Pyrococcus furiosus isocitrate dehydrogenase (PF0202)

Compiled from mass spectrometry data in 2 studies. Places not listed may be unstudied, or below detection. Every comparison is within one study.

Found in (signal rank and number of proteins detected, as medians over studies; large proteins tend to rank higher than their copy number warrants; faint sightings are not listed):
- cultured cells | rank 270 of 720 (1 study)

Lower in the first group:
- severe heat shock (2 h) vs control [Pyrococcus furiosus DSM 3638 cells]: 1.8x (n=2)
- severe heat shock (3 h) vs control [Pyrococcus furiosus DSM 3638 cells]: 1.7x (n=2)